Title: Pre-mRNA-splicing factor CWC22 homolog (let-858), Caenorhabditis elegans

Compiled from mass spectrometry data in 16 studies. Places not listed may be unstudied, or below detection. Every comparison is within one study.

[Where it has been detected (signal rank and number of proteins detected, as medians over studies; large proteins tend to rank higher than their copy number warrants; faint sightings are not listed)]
  embryo | no. 1000 of 1900 (1 study)
  young adult | no. 1700 of 5200 (2 studies, 1700 to 1800)
  gonad | no. 1400 of 2500 (1 study)
  whole animal | no. 2300 of 5500 (2 studies)
  L4 larva | no. 2500 of 6000 (1 study)
  larva | no. 2200 of 3300 (1 study)
  whole body | no. 2800 of 5200 (4 studies, 2400 to 3100)
  whole organism | no. 3100 of 4500 (2 studies, 2700 to 3400)

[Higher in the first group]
  insoluble protein aggregates from Caenorhabditis elegans | day 6 vs day 0, wild type | 3x (n=3)

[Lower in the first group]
  whole adult C. elegans worms | day 5 vs day 1 of adulthood, wild type | 4.9x (n=4)
  whole adult C. elegans worms | daf-2(e1370) vs wild type, both at day 15 of adulthood | quantified only in WT day 15 (n=4)
  whole adult Caenorhabditis elegans worms fed E. coli HT115 | ncl-1 RNAi vs control RNAi at adult day 6 | 6.6x (n=5)

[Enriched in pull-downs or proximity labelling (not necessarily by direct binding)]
  anti-GFP nanobody pull-downs from embryo extracts of C. elegans expressing GFP-3xFLAG-CMTR-1 | GFP-CMTR-1 pull-down vs control beads | quantified only in GFP-CMTR-1 IP (n=4)